== ER membrane protein complex subunit 1 (APZ42_026290), Daphnia magna [A0A164SC05] ==

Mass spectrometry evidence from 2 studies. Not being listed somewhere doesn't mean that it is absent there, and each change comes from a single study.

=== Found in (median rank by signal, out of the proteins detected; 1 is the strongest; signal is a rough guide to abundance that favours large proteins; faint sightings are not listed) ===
  gut; no. 1800 of 5000 (1 study)
  whole organism; no. 1300 of 2300 (1 study)
  whole body; no. 2300 of 4400 (1 study)